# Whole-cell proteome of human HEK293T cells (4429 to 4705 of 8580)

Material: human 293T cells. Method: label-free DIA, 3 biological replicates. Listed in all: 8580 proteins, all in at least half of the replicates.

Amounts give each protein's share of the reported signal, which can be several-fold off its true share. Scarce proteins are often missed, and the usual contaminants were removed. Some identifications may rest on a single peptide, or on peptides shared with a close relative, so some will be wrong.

Symbol,Accession,Protein,Amount (ppm),Detected in
CUX1,P39880,Homeobox protein cut-like 1,22,3/3
RGPD1/RGPD2,P0DJD0,RANBP2-like and GRIP domain-containing protein 1,22,3/3
NEK7,Q8TDX7,Serine/threonine-protein kinase Nek7,22,3/3
LGALS1,P09382,Galectin-1,22,3/3
MPV17L2,Q567V2,Mpv17-like protein 2,22,3/3
RP2,O75695,Protein XRP2,22,3/3
FCHO2,Q0JRZ9,F-BAR domain only protein 2,22,3/3
ANKRD54,Q6NXT1,Ankyrin repeat domain-containing protein 54,22,3/3
NCKAP1L,P55160,Nck-associated protein 1-like,22,3/3
MCCC1,Q96RQ3,"Methylcrotonoyl-CoA carboxylase subunit alpha, mitochondrial",22,3/3
NR2F2,P24468,COUP transcription factor 2,22,3/3
PHF3,Q92576,PHD finger protein 3,22,3/3
CDYL,Q9Y232,Chromodomain Y-like protein,22,3/3
GAK,O14976,Cyclin-G-associated kinase,22,3/3
ZFYVE19,Q96K21,Abscission/NoCut checkpoint regulator,22,3/3
GLTP,Q9NZD2,Glycolipid transfer protein,22,3/3
TBL1X,O60907,F-box-like/WD repeat-containing protein TBL1X,22,3/3
BAK1,Q16611,Bcl-2 homologous antagonist/killer,22,3/3
VASP,P50552,Vasodilator-stimulated phosphoprotein,22,3/3
CLSPN,Q9HAW4,Claspin,22,3/3
AGO2,Q9UKV8,Protein argonaute-2,22,3/3
YTHDF1,Q9BYJ9,YTH domain-containing family protein 1,22,3/3
STARD7,Q9NQZ5,"StAR-related lipid transfer protein 7, mitochondrial",22,3/3
ZFP1,Q6P2D0,Zinc finger protein 1 homolog,22,3/3
RASA1,P20936,Ras GTPase-activating protein 1,22,3/3
MED19,A0JLT2,Mediator of RNA polymerase II transcription subunit 19,22,3/3
HIP1,O00291,Huntingtin-interacting protein 1,22,3/3
BRD8,Q9H0E9,Bromodomain-containing protein 8,22,3/3
MAF1,Q9H063,Repressor of RNA polymerase III transcription MAF1 homolog,22,3/3
GIT1,Q9Y2X7,ARF GTPase-activating protein GIT1,22,3/3
NTHL1,P78549,Endonuclease III-like protein 1,22,3/3
AKIRIN2,Q53H80,Akirin-2,22,3/3
MCU,Q8NE86,"Calcium uniporter protein, mitochondrial",22,3/3
FBXO44,Q9H4M3,F-box only protein 44,22,3/3
TTC38,Q5R3I4,Tetratricopeptide repeat protein 38,22,3/3
ANKRD39,Q53RE8,Ankyrin repeat domain-containing protein 39,22,3/3
ERCC4,Q92889,DNA repair endonuclease XPF,22,3/3
DPY19L1,A0A1B0GW05,Probable C-mannosyltransferase DPY19L1,22,3/3
ARFGEF2,Q9Y6D5,Brefeldin A-inhibited guanine nucleotide-exchange protein 2,22,3/3
TWSG1,Q9GZX9,Twisted gastrulation protein homolog 1,22,3/3
CTDP1,Q9Y5B0,RNA polymerase II subunit A C-terminal domain phosphatase,22,3/3
SHPRH,Q149N8,E3 ubiquitin-protein ligase SHPRH,22,3/3
ARHGEF18,Q6ZSZ5,Rho guanine nucleotide exchange factor 18,22,3/3
RIMOC1,A6NDU8,RAB7A-interacting MON1-CCZ1 complex subunit 1,22,3/3
FNBP1,Q96RU3,Formin-binding protein 1,22,3/3
KDM3A,Q9Y4C1,Lysine-specific demethylase 3A,22,3/3
TSEN54,Q7Z6J9,tRNA-splicing endonuclease subunit Sen54,22,3/3
CTSH,P09668,Pro-cathepsin H,22,3/3
USP47,Q96K76,Ubiquitin carboxyl-terminal hydrolase 47,22,3/3
TP53,P04637,Cellular tumor antigen p53,22,3/3
WDR41,Q9HAD4,WD repeat-containing protein 41,22,3/3
FXYD6,Q9H0Q3,FXYD domain-containing ion transport regulator 6,22,3/3
NDC80,O14777,Kinetochore protein NDC80 homolog,22,3/3
PRKAG1,P54619,5'-AMP-activated protein kinase subunit gamma-1,22,3/3
DVL2,O14641,Segment polarity protein dishevelled homolog DVL-2,22,3/3
LPCAT2,Q7L5N7,Lysophosphatidylcholine acyltransferase 2,22,3/3
MCM10,Q7L590,Protein MCM10 homolog,22,3/3
TAF6L,Q9Y6J9,TAF6-like RNA polymerase II p300/CBP-associated factor-associated factor 65 kDa subunit 6L,22,3/3
USP16,Q9Y5T5,Ubiquitin carboxyl-terminal hydrolase 16,22,3/3
AGO1,Q9UL18,Protein argonaute-1,22,3/3
PRKD2,Q9BZL6,Serine/threonine-protein kinase D2,22,3/3
PRR14,Q9BWN1,Proline-rich protein 14,22,3/3
OIP5,O43482,Protein Mis18-beta,22,3/3
WDCP,Q9H6R7,WD repeat and coiled-coil-containing protein,22,3/3
PI4K2A,Q9BTU6,Phosphatidylinositol 4-kinase type 2-alpha,22,3/3
DPYSL3,Q14195,Dihydropyrimidinase-related protein 3,22,3/3
ARHGAP19,Q14CB8,Rho GTPase-activating protein 19,22,3/3
TMUB2,Q71RG4,Transmembrane and ubiquitin-like domain-containing protein 2,22,3/3
POM121,Q96HA1,Nuclear envelope pore membrane protein POM 121,22,3/3
MED14,O60244,Mediator of RNA polymerase II transcription subunit 14,22,3/3
APOE,P02649,Apolipoprotein E,22,3/3
SEL1L,Q9UBV2,Protein sel-1 homolog 1,22,3/3
FST,P19883,Follistatin,22,3/3
KLHL13,Q9P2N7,Kelch-like protein 13,22,3/3
SYNPO2,Q9UMS6,Synaptopodin-2,22,3/3
SPG21,Q9NZD8,Maspardin,22,3/3
EIF1B,O60739,Eukaryotic translation initiation factor 1b,22,3/3
ECT2,Q9H8V3,Protein ECT2,22,3/3
C8orf82,Q6P1X6,UPF0598 protein C8orf82,22,3/3
NCOA3,Q9Y6Q9,Nuclear receptor coactivator 3,22,3/3
CFAP157,Q5JU67,Cilia- and flagella-associated protein 157,22,2/3
THYN1,Q9P016,Thymocyte nuclear protein 1,22,3/3
SLC25A15,Q9Y619,Mitochondrial ornithine transporter 1,22,3/3
STK25,O00506,Serine/threonine-protein kinase 25,22,3/3
SELENOM,Q8WWX9,Selenoprotein M,22,3/3
LAMTOR2,Q9Y2Q5,Ragulator complex protein LAMTOR2,22,3/3
CTSL,P07711,Procathepsin L,21,3/3
ZSWIM8,A7E2V4,Zinc finger SWIM domain-containing protein 8,21,3/3
LMF2,Q9BU23,Lipase maturation factor 2,21,3/3
INTS11,Q5TA45,Integrator complex subunit 11,21,3/3
PPP2R5E,Q16537,Serine/threonine-protein phosphatase 2A 56 kDa regulatory subunit epsilon isoform,21,3/3
DDAH2,O95865,Putative hydrolase DDAH2,21,3/3
CERT1,Q9Y5P4,Ceramide transfer protein,21,3/3
OS9,Q13438,Protein OS-9,21,3/3
CEP350,Q5VT06,Centrosome-associated protein 350,21,3/3
DSN1,Q9H410,Kinetochore-associated protein DSN1 homolog,21,3/3
ERBIN,Q96RT1,Erbin,21,3/3
PEX1,O43933,Peroxisomal ATPase PEX1,21,3/3
JUND,P17535,Transcription factor JunD,21,3/3
ATG12,O94817,Ubiquitin-like protein ATG12,21,3/3
NOA1,Q8NC60,Nitric oxide-associated protein 1,21,3/3
MRPS18A,Q9NVS2,Large ribosomal subunit protein mL66,21,3/3
TOP3A,Q13472,DNA topoisomerase 3-alpha,21,3/3
SYTL4,Q96C24,Synaptotagmin-like protein 4,21,3/3
TRAPPC2/TRAPPC2B,P0DI81,Trafficking protein particle complex subunit 2,21,3/3
OXSM,Q9NWU1,"3-oxoacyl-[acyl-carrier-protein] synthase, mitochondrial",21,3/3
GATA6,Q92908,Transcription factor GATA-6,21,3/3
MYO18A,Q92614,Unconventional myosin-XVIIIa,21,3/3
IFITM3,Q01628,Interferon-induced transmembrane protein 3,21,3/3
GSTM1,P09488,Glutathione S-transferase Mu 1,21,3/3
STXBP1,P61764,Syntaxin-binding protein 1,21,3/3
TTC28,Q96AY4,Tetratricopeptide repeat protein 28,21,3/3
MRPS24,Q96EL2,Small ribosomal subunit protein uS3m,21,3/3
LARP1B,Q659C4,La-related protein 1B,21,3/3
RUFY3,Q7L099,Protein RUFY3,21,3/3
GDE1,Q9NZC3,Glycerophosphodiester phosphodiesterase 1,21,3/3
LIMD2,Q9BT23,LIM domain-containing protein 2,21,3/3
CCDC32,Q9BV29,Coiled-coil domain-containing protein 32,21,3/3
SMG9,Q9H0W8,Nonsense-mediated mRNA decay factor SMG9,21,3/3
CADM1,Q9BY67,Cell adhesion molecule 1,21,3/3
VAV3,Q9UKW4,Guanine nucleotide exchange factor VAV3,21,3/3
AACS,Q86V21,Acetoacetyl-CoA synthetase,21,3/3
UBE2R2,Q712K3,Ubiquitin-conjugating enzyme E2 R2,21,3/3
BOD1L1,Q8NFC6,Biorientation of chromosomes in cell division protein 1-like 1,21,3/3
DOCK2,Q92608,Dedicator of cytokinesis protein 2,21,3/3
STAT5B,P51692,Signal transducer and activator of transcription 5B,21,3/3
SNX7,Q9UNH6,Sorting nexin-7,21,3/3
GPAA1,O43292,GPI-anchor transamidase component GPAA1,21,3/3
ZCCHC9,Q8N567,Zinc finger CCHC domain-containing protein 9,21,3/3
PDIA5,Q14554,Protein disulfide-isomerase A5,21,3/3
GLE1,Q53GS7,mRNA export factor GLE1,21,3/3
C17orf75,Q9HAS0,Protein Njmu-R1,21,3/3
ITPRID2,P28290,Protein ITPRID2,21,3/3
ZFP36L2,P47974,mRNA decay activator protein ZFP36L2,21,3/3
ISCA2,Q86U28,"Iron-sulfur cluster assembly 2 homolog, mitochondrial",21,3/3
RPP25,Q9BUL9,Ribonuclease P protein subunit p25,21,3/3
DCAF15,Q66K64,DDB1- and CUL4-associated factor 15,21,3/3
FBXO3,Q9UK99,F-box only protein 3,21,3/3
ZNF574,Q6ZN55,Zinc finger protein 574,21,3/3
SERPINB9,P50453,Serpin B9,21,3/3
RPAP1,Q9BWH6,RNA polymerase II-associated protein 1,21,3/3
UBP1,Q9NZI7,Upstream-binding protein 1,21,3/3
CASTOR2,A6NHX0,Cytosolic arginine sensor for mTORC1 subunit 2,21,3/3
ARL14EP,Q8N8R7,ARL14 effector protein,21,3/3
PTER,Q96BW5,N-acetyltaurine hydrolase,21,3/3
MID1IP1,Q9NPA3,Mid1-interacting protein 1,21,3/3
DCAF5,Q96JK2,DDB1- and CUL4-associated factor 5,21,3/3
MNAT1,P51948,CDK-activating kinase assembly factor MAT1,21,3/3
CEP131,Q9UPN4,Centrosomal protein of 131 kDa,21,3/3
BRSK2,Q8IWQ3,Serine/threonine-protein kinase BRSK2,21,3/3
SCPEP1,Q9HB40,Retinoid-inducible serine carboxypeptidase,21,3/3
GOLGA7,Q7Z5G4,Golgin subfamily A member 7,21,3/3
ALG2,Q9H553,"Alpha-1,3/1,6-mannosyltransferase ALG2",21,3/3
PLCB3,Q01970,"1-phosphatidylinositol 4,5-bisphosphate phosphodiesterase beta-3",21,3/3
RBMX2,Q9Y388,"RNA-binding motif protein, X-linked 2",21,3/3
CRCP,O75575,DNA-directed RNA polymerase III subunit RPC9,21,3/3
MPDU1,O75352,Mannose-P-dolichol utilization defect 1 protein,21,3/3
TNS4,Q8IZW8,Tensin-4,21,3/3
AKAP13,Q12802,A-kinase anchor protein 13,21,3/3
PHLDB2,Q86SQ0,Pleckstrin homology-like domain family B member 2,21,3/3
SETMAR,Q53H47,Histone-lysine N-methyltransferase SETMAR,21,3/3
SPRYD7,Q5W111,SPRY domain-containing protein 7,21,3/3
CDCA2,Q69YH5,Cell division cycle-associated protein 2,21,3/3
PRR5-ARHGAP8,B1AHC4,PRR5-ARHGAP8 readthrough,21,3/3
IFT22,Q9H7X7,Intraflagellar transport protein 22 homolog,21,3/3
WRNIP1,Q96S55,ATPase WRNIP1,20,3/3
GOLM2,Q6P4E1,Protein GOLM2,20,3/3
CDK5RAP2,Q96SN8,CDK5 regulatory subunit-associated protein 2,20,3/3
MED8,Q96G25,Mediator of RNA polymerase II transcription subunit 8,20,3/3
SUN1,O94901,SUN domain-containing protein 1,20,3/3
PSME4,Q14997,Proteasome activator complex subunit 4,20,3/3
FBRSL1,Q9HCM7,Fibrosin-1-like protein,20,3/3
SERPINB8,P50452,Serpin B8,20,3/3
ZMYM2,Q9UBW7,Zinc finger MYM-type protein 2,20,3/3
MRPS33,Q9Y291,Small ribosomal subunit protein mS33,20,3/3
ALKBH1,Q13686,Nucleic acid dioxygenase ALKBH1,20,3/3
BCAT2,O15382,"Branched-chain-amino-acid aminotransferase, mitochondrial",20,3/3
WDR54,Q9H977,WD repeat-containing protein 54,20,3/3
TBP,P20226,TATA-box-binding protein,20,3/3
NCOA6,Q14686,Nuclear receptor coactivator 6,20,3/3
LRRC20,Q8TCA0,Leucine-rich repeat-containing protein 20,20,3/3
BCL7C,Q8WUZ0,B-cell CLL/lymphoma 7 protein family member C,20,3/3
MT-ATP6,P00846,ATP synthase F(0) complex subunit a,20,3/3
RRN3,Q9NYV6,RNA polymerase I-specific transcription initiation factor RRN3,20,3/3
SPTBN2,O15020,"Spectrin beta chain, non-erythrocytic 2",20,3/3
DAZAP2,Q15038,DAZ-associated protein 2,20,3/3
NABP2,Q9BQ15,SOSS complex subunit B1,20,3/3
PCDH9,Q9HC56,Protocadherin-9,20,3/3
USP8,P40818,Ubiquitin carboxyl-terminal hydrolase 8,20,3/3
PNLDC1,Q8NA58,Poly(A)-specific ribonuclease PNLDC1,20,2/3
PSMG4,Q5JS54,Proteasome assembly chaperone 4,20,3/3
WASHC4,Q2M389,WASH complex subunit 4,20,3/3
NF1,P21359,Neurofibromin,20,3/3
CDC42BPA,Q5VT25,Serine/threonine-protein kinase MRCK alpha,20,3/3
TWNK,Q96RR1,Twinkle mtDNA helicase,20,3/3
DNAAF10,Q96MX6,Dynein axonemal assembly factor 10,20,3/3
CCDC83,Q8IWF9,Coiled-coil domain-containing protein 83,20,3/3
MICOS10,Q5TGZ0,MICOS complex subunit MIC10,20,3/3
CDS2,O95674,Phosphatidate cytidylyltransferase 2,20,3/3
HOXA5,P20719,Homeobox protein Hox-A5,20,3/3
ACOT9,Q9Y305,"Acyl-coenzyme A thioesterase 9, mitochondrial",20,3/3
ATAD2B,Q9ULI0,ATPase family AAA domain-containing protein 2B,20,3/3
PSMG2,Q969U7,Proteasome assembly chaperone 2,20,3/3
ADARB1,P78563,Double-stranded RNA-specific editase 1,20,3/3
HECTD3,Q5T447,E3 ubiquitin-protein ligase HECTD3,20,3/3
INTS6,Q9UL03,Integrator complex subunit 6,20,3/3
GFM2,Q969S9,"Ribosome-releasing factor 2, mitochondrial",20,3/3
BCAR1,P56945,Breast cancer anti-estrogen resistance protein 1,20,3/3
C12orf57,Q99622,Protein C10,20,3/3
GPATCH8,Q9UKJ3,G patch domain-containing protein 8,20,3/3
COQ3,Q9NZJ6,"Ubiquinone biosynthesis O-methyltransferase, mitochondrial",20,3/3
SPAST,Q9UBP0,Spastin,20,3/3
TIMM22,Q9Y584,Mitochondrial import inner membrane translocase subunit Tim22,20,3/3
MYBL2,P10244,Myb-related protein B,20,3/3
LLPH,Q9BRT6,Protein LLP homolog,20,3/3
MASTL,Q96GX5,Serine/threonine-protein kinase greatwall,20,3/3
VPS33B,Q9H267,Vacuolar protein sorting-associated protein 33B,20,3/3
RDH13,Q8NBN7,Retinol dehydrogenase 13,20,3/3
ACAD8,Q9UKU7,"Isobutyryl-CoA dehydrogenase, mitochondrial",20,3/3
AKT2,P31751,RAC-beta serine/threonine-protein kinase,20,3/3
SLIT2,O94813,Slit homolog 2 protein,20,3/3
RPAP2,Q8IXW5,Putative RNA polymerase II subunit B1 CTD phosphatase RPAP2,20,3/3
ARID4B,Q4LE39,AT-rich interactive domain-containing protein 4B,20,3/3
KEAP1,Q14145,Kelch-like ECH-associated protein 1,20,3/3
SLC35B1,P78383,Solute carrier family 35 member B1,20,3/3
TMEM63B,Q5T3F8,Mechanosensitive cation channel TMEM63B,20,3/3
FPGT,O14772,Fucose-1-phosphate guanylyltransferase,20,3/3
SBF1,O95248,Myotubularin-related protein 5,20,3/3
SPA17,Q15506,Sperm surface protein Sp17,20,3/3
SS18L2,Q9UHA2,SS18-like protein 2,20,3/3
TXNL4A,P83876,Thioredoxin-like protein 4A,20,3/3
ARMC9,Q7Z3E5,LisH domain-containing protein ARMC9,20,3/3
MCL1,Q07820,Induced myeloid leukemia cell differentiation protein Mcl-1,20,3/3
KIFC1,Q9BW19,Kinesin-like protein KIFC1,20,3/3
XRN1,Q8IZH2,5'-3' exoribonuclease 1,20,3/3
ARHGAP35,Q9NRY4,Rho GTPase-activating protein 35,20,3/3
PGPEP1,Q9NXJ5,Pyroglutamyl-peptidase 1,20,3/3
CRYGD,P07320,Gamma-crystallin D,20,3/3
TMEM177,Q53S58,Transmembrane protein 177,20,3/3
PIGO,Q8TEQ8,"GPI ethanolamine phosphate transferase 3, catalytic subunit",20,3/3
SIK3,Q9Y2K2,Serine/threonine-protein kinase SIK3,20,3/3
TONSL,Q96HA7,Tonsoku-like protein,20,3/3
GK,P32189,Glycerol kinase,20,3/3
PDLIM4,P50479,PDZ and LIM domain protein 4,20,3/3
NCEH1,Q6PIU2,Neutral cholesterol ester hydrolase 1,20,3/3
VMA12,Q8N511,Vacuolar ATPase assembly protein VMA12,20,3/3
FAM169A,Q9Y6X4,Soluble lamin-associated protein of 75 kDa,20,3/3
IRF2,P14316,Interferon regulatory factor 2,20,3/3
SOX5,P35711,Transcription factor SOX-5,20,3/3
DENND10,Q8TCE6,DENN domain-containing protein 10,20,3/3
PIK3R2,O00459,Phosphatidylinositol 3-kinase regulatory subunit beta,20,3/3
LMBRD1,Q9NUN5,Lysosomal cobalamin transport escort protein LMBD1,20,3/3
USP13,Q92995,Ubiquitin carboxyl-terminal hydrolase 13,20,3/3
UQCC3,Q6UW78,Ubiquinol-cytochrome-c reductase complex assembly factor 3,20,3/3
FKBPL,Q9UIM3,FK506-binding protein-like,20,3/3
ELP5,Q8TE02,Elongator complex protein 5,20,3/3
PHKG2,P15735,"Phosphorylase b kinase gamma catalytic chain, liver/testis isoform",20,3/3
PCCA,P05165,"Propionyl-CoA carboxylase alpha chain, mitochondrial",20,3/3
EAPP,Q56P03,E2F-associated phosphoprotein,20,3/3
RBM4B,Q9BQ04,RNA-binding protein 4B,20,3/3
SELENOT,P62341,Thioredoxin reductase-like selenoprotein T,20,3/3
NOP9,Q86U38,Nucleolar protein 9,20,3/3
SUDS3,Q9H7L9,Sin3 histone deacetylase corepressor complex component SDS3,20,3/3
MORC3,Q14149,MORC family CW-type zinc finger protein 3,20,3/3
DECR2,Q9NUI1,"Peroxisomal 2,4-dienoyl-CoA reductase [(3E)-enoyl-CoA-producing]",20,3/3
TAF10,Q12962,Transcription initiation factor TFIID subunit 10,20,3/3
AP1S1,P61966,AP-1 complex subunit sigma-1A,20,3/3
NDUFAF1,Q9Y375,"Complex I intermediate-associated protein 30, mitochondrial",20,3/3
COPS9,Q8WXC6,COP9 signalosome complex subunit 9,20,3/3
CEP97,Q8IW35,Centrosomal protein of 97 kDa,20,3/3
UBE2J1,Q9Y385,Ubiquitin-conjugating enzyme E2 J1,20,3/3
HOMER1,Q86YM7,Homer protein homolog 1,20,3/3
THAP11,Q96EK4,THAP domain-containing protein 11,20,3/3
CRIPT,Q9P021,Cysteine-rich PDZ-binding protein,20,3/3
STK39,Q9UEW8,STE20/SPS1-related proline-alanine-rich protein kinase,19,3/3
VPS35L,Q7Z3J2,VPS35 endosomal protein-sorting factor-like,19,3/3
SEC11C,Q9BY50,Signal peptidase complex catalytic subunit SEC11C,19,3/3